== 13-Docosenoic acid ==

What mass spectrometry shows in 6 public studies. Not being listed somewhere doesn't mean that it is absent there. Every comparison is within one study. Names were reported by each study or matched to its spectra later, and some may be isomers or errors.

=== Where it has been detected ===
  feces (Homo sapiens) — 3 studies
  thyroid (Homo sapiens) — 1 study
  blood plasma (Mus musculus) — 1 study
  cecal contents (Mus musculus) — 1 study
  feces (microbial community with Homo sapiens) — 1 study

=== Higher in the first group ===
  Hürthle cell tumor vs normal thyroid [oncocytic (Hürthle cell) thyroid tumor tissue from people vs normal thyroid tissue from people]: 2.2x (n=18)

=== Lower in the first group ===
  age 24 months vs birth [feces of infants and young children]: 2.4x (n=40)